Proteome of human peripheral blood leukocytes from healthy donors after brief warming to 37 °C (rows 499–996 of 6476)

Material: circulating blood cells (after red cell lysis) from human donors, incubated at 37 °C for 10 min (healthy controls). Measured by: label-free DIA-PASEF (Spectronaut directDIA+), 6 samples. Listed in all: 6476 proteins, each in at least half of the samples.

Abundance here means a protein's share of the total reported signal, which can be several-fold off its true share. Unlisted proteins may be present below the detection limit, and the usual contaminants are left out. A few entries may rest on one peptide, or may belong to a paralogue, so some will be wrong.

gene_name	abundance (%)
RPS25	0.024
DIAPH1	0.024
TWF2	0.024
RHOG	0.024
ATP5F1D	0.024
RANBP1	0.024
PLIN3	0.024
ANP32E	0.023
DHX9	0.023
LGALS3	0.023
VDAC2	0.023
SARS1	0.023
CARS2	0.023
UBE2V1	0.023
UBE2L3	0.023
COX7A2	0.023
DYSF	0.023
EIF3L	0.023
ATP5MG	0.023
CR1	0.023
RAB2A	0.023
ASAH1	0.023
BCAP31	0.023
RAB18	0.023
AKR7A2	0.023
HEXB	0.023
ANK1	0.023
CPNE1	0.023
GLUD1	0.023
STK4	0.023
SNU13	0.023
KHSRP	0.022
FKBP2	0.022
TMEM109	0.022
RPL4	0.022
OLR1	0.022
PPP2R1A	0.022
MAPK14	0.022
CORO1C	0.022
DNM3	0.022
TYMP	0.022
CFP	0.022
BORCS5	0.022
PPP3CA	0.022
SLC2A1	0.022
VPS4B	0.022
HNRNPR	0.022
AP1B1	0.022
GET3	0.022
H2AZ1/H2AZ2	0.022
ERO1A	0.022
CSRP1	0.022
STAT5B	0.022
TCP1	0.022
MTHFD1	0.022
HLA-C	0.022
IMPDH	0.022
ARHGAP4	0.022
GBE1	0.022
GYG1	0.022
KTN1	0.022
AP2B1	0.021
SNRNP70	0.021
RUVBL1	0.021
AIF1	0.021
RPLP2	0.021
RAB21	0.021
RSU1	0.021
PPP1R12A	0.021
DDOST	0.021
THBS2	0.021
OTUB1	0.021
GDI1	0.021
RAB32	0.021
DPP7	0.021
SRSF1	0.021
NSF	0.021
DPP3	0.021
RPS12	0.021
DECR1	0.021
HABP2	0.021
RPS2	0.021
QSOX1	0.02
PDIA4	0.02
RPL7A	0.02
ARL6IP5	0.02
FLII	0.02
RPS18	0.02
SLC25A3	0.02
PTMA	0.02
WBP2	0.02
ATP5PD	0.02
GNS	0.02
TUBB	0.02
GOT2	0.02
H1-0	0.02
CYCS	0.02
PSMA4	0.02
HPRT1	0.02
CASP3	0.02
ADH5	0.02
TMOD3	0.02
PEPD	0.02
ILF2	0.02
FDPS	0.02
CAB39	0.02
CSK	0.02
BPGM	0.019
RPS16	0.019
VRK1	0.019
AGA	0.019
FCAR	0.019
MMRN1	0.019
RPN2	0.019
DOK3	0.019
VAMP8	0.019
PSMD9	0.019
ESYT1	0.019
ARHGAP45	0.019
NADK	0.019
TOR1AIP1	0.019
H1-3	0.019
UBE2M	0.019
RHAG	0.019
ACADM	0.019
RPL10A	0.019
CAVIN2	0.019
RAB5B	0.019
GRK2	0.019
MGST2	0.019
ELMO1	0.019
ETFB	0.019
PRKAR1A	0.019
MAPK3	0.018
SERPINA1	0.018
CAND1	0.018
RPS13	0.018
LPCAT2	0.018
FUBP1	0.018
RPA1	0.018
RPS9	0.018
ALDH9A1	0.018
ACP2	0.018
STXBP2	0.018
HNRNPD	0.018
MACF1	0.018
PAK1	0.018
VDAC1	0.018
ARHGAP25	0.018
FNBP1	0.018
ME2	0.018
MAPRE2	0.018
LAMTOR4	0.018
IGKC	0.018
FBP2	0.018
IFI35	0.018
ACTR1A	0.018
COPA	0.018
GGH	0.018
EPB41	0.018
SYK	0.018
NIT2	0.018
BLMH	0.018
TUBB1	0.018
CCT6B	0.017
NIBAN1	0.017
DEF6	0.017
ALDH2	0.017
COPB1	0.017
EIF3CL/EIF3C	0.017
MOB1B/MOB1A	0.017
ATP1A1	0.017
IMPA1	0.017
ARHGAP9	0.017
CCT5	0.017
GP9	0.017
PDXK	0.017
CASP1	0.017
RAB6A	0.017
LTBP1	0.017
PARVG	0.017
APEH	0.017
VAV1	0.017
F11R	0.017
DYNC1H1	0.017
PLP2	0.017
PPP3CB	0.017
NBEAL2	0.017
GNAQ	0.017
RPL18	0.017
ALYREF	0.017
WASF2	0.017
HSPD1	0.017
DNM2	0.017
SF3B2	0.017
CUTA	0.016
WARS1	0.016
ARCN1	0.016
LRRFIP1	0.016
CLTA	0.016
PLCG2	0.016
DNAJC8	0.016
MAGOHB	0.016
RAD23B	0.016
DBNL	0.016
KHDRBS1	0.016
PSMB10	0.016
BAX	0.016
USP5	0.016
ESRRB	0.016
ACAP1	0.016
TES	0.016
SUN2	0.016
GPRIN3	0.016
DHX15	0.016
NCKAP1L	0.016
CHMP4B	0.016
ITGAL	0.016
ELOC	0.016
CTBS	0.016
ANPEP	0.016
GIMAP4	0.016
GLO1	0.016
RUNX2	0.016
ACIN1	0.016
LYN	0.016
NGRN	0.016
SH3KBP1	0.016
PAM16	0.016
ADISSP	0.016
VAPB	0.016
MPIG6B	0.016
ADSL	0.016
PTGES3	0.016
PSMD4	0.016
EIF4A1	0.016
ATP6V1B1	0.016
NONO	0.016
PRKDC	0.016
LTC4S	0.015
TBCB	0.015
NEURL1	0.015
PRPS1	0.015
HBG2	0.015
RAB14	0.015
DAD1	0.015
PSMC2	0.015
DEK	0.015
TXNDC17	0.015
UQCRC1	0.015
ELOB	0.015
ACP1	0.015
SMC1A	0.015
FAH	0.015
RAP1A	0.015
INPP5D	0.015
DDX17	0.015
SRP9	0.015
TUFM	0.015
ALDH16A1	0.015
UGGT1	0.015
APOBR	0.015
XPNPEP1	0.015
RUVBL2	0.015
ATP6V1A	0.015
DOCK8	0.015
ANXA7	0.015
KCNAB2	0.015
U2AF2	0.015
LGALS1	0.015
ELAVL1	0.015
DHRS7	0.015
IMPDH1	0.015
PDLIM7	0.015
STAT3	0.015
QPCT	0.015
BUB3	0.015
SNRPA1	0.015
RPL11	0.015
ATP5PO	0.014
SMAP2	0.014
HLA-B	0.014
CA4	0.014
RBM8A	0.014
ADAM10	0.014
FLOT2	0.014
MICAL1	0.014
GPD2	0.014
GYS1	0.014
LRG1	0.014
ADD3	0.014
BSG	0.014
HSPA4	0.014
CCL5	0.014
IST1	0.014
CACYBP	0.014
NSFL1C	0.014
MYO1G	0.014
HJURP	0.014
SNAP23	0.014
COPS4	0.014
DCTN2	0.014
NAPRT	0.014
BANF1	0.014
MANF	0.014
PLEKHO2	0.014
PSTPIP1	0.014
PAFAH1B1	0.014
SACM1L	0.014
MCTS1	0.014
ARF5	0.014
RAB11FIP1	0.014
ABHD14B	0.013
RPL22	0.013
RPL12	0.013
SEC31A	0.013
CNOT3	0.013
TBXAS1	0.013
PIP4K2A	0.013
RTCB	0.013
NNT	0.013
KRAS	0.013
HMGA1	0.013
CYFIP2	0.013
SDHA	0.013
ARAP1	0.013
ALOX15	0.013
MMP25	0.013
HARS1	0.013
GRHPR	0.013
SASH3	0.013
RPL3	0.013
EEF1B2	0.013
CTSA	0.013
RBMX	0.013
SEPTIN5	0.013
DSTN	0.013
AP1M1	0.013
DDX6	0.013
EIF4H	0.013
MTMR3	0.013
SEPTIN11	0.013
LSM8	0.013
KIF5B	0.013
SEPTIN6	0.013
NAP1L4	0.013
PTX3	0.013
ITGB1	0.013
ECH1	0.013
EML2	0.013
LSM4	0.013
TXNDC5	0.013
SND1	0.013
ETFDH	0.013
ARF4	0.013
PPP1R7	0.013
HNRNPAB	0.013
UBA6	0.013
SPCS3	0.013
DMTN	0.013
CYFIP1	0.013
TPP2	0.013
NDUFA2	0.013
AK3	0.013
HEBP1	0.012
TXNL1	0.012
RNASET2	0.012
RBM12	0.012
CZIB	0.012
PSMD13	0.012
GP5	0.012
RANBP2	0.012
CBX3	0.012
OGDH	0.012
SF3B1	0.012
PUM3	0.012
OXSR1	0.012
BLVRB	0.012
STK24	0.012
PSMD7	0.012
PSMB6	0.012
PKLR	0.012
MRPL54	0.012
SYPL1	0.012
PSMC1	0.012
GNAS	0.012
S100A12	0.012
GNPDA1	0.012
FCN1	0.012
NUDT5	0.012
ATIC	0.012
CRLF3	0.012
ERP44	0.012
SYNCRIP	0.012
ATL3	0.012
LBR	0.012
HBE1	0.012
SDHB	0.012
AP2A1	0.012
PSMD11	0.012
PSMD1	0.012
EDF1	0.012
CD9	0.012
NT5C2	0.012
YARS1	0.012
MYADM	0.012
FBL	0.012
RRAGA	0.012
UFC1	0.012
AP1G1	0.012
ZC3HAV1	0.012
CNPY3	0.012
STX3	0.012
KIRREL1	0.012
GNB2	0.012
MAP2K1	0.012
PCMT1	0.012
HMGB3	0.012
IGF2R	0.012
PGP	0.012
PAICS	0.012
NANS	0.012
HSP90AA4P	0.012
RPS8	0.012
SEC13	0.012
MLEC	0.012
MYO18A	0.012
NQO2	0.012
ALAD	0.012
ATP2A2	0.012
VPS35L	0.012
CCAR2	0.011
CES1	0.011
SLC25A24	0.011
AKR1B1	0.011
SMS	0.011
DARS1	0.011
EIF4A3	0.011
ARPC5L	0.011
AMPD2	0.011
MGLL	0.011
SARNP	0.011
RPL29	0.011
HM13	0.011
NLRC4	0.011
GSS	0.011
IFI16	0.011
GOT1	0.011
ARL8A	0.011
ROCK1	0.011
RABL3	0.011
SNX27	0.011
ADK	0.011
SLK	0.011
VPS29	0.011
DLST	0.011
ATP6V1E1	0.011
TXNRD1	0.011
SRSF4	0.011
PDHB	0.011
AGL	0.011
HCFC1	0.011
RPS23	0.011
EIF4G2	0.011
ACAT1	0.011
RPS7	0.011
TMED5	0.011
APPL1	0.011
MAP4	0.011
SF3B3	0.011
TPT1	0.011
HMGN1	0.011
DPY30	0.011
PACSIN2	0.011
MIF	0.011
NT5E	0.011
FHL1	0.011
ARHGAP30	0.011
DCXR	0.011
ALDOC	0.011
PPP3R1	0.011
RTN3	0.011
CLTB	0.011
SNX1	0.011
HCK	0.011
PRCP	0.011
PFDN2	0.011
PAFAH1B3	0.011
GSTK1	0.011
PSMA2	0.011
COPG1	0.011
C4B	0.011
GMPPB	0.011
PARVB	0.011
BZW1	0.011
PTPN23	0.011
SELENBP1	0.011
MYL9	0.011